== Leucine-rich repeat and transmembrane domain-containing protein 1 (LRTM1), Homo sapiens ==

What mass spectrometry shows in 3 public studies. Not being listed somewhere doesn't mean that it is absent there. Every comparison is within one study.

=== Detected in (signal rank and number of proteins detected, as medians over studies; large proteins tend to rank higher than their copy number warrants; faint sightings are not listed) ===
vitreous humor [no. 360 of 540 (1 study)]

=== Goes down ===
C7 (10 µM, 1 h) vs DMSO, both stimulated with bFGF, in human D425 medulloblastoma cells: 1.3-fold (n=3)

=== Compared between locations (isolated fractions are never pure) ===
nucleus vs cytosol, in human neural stem cells: 1.8-fold higher (n=4)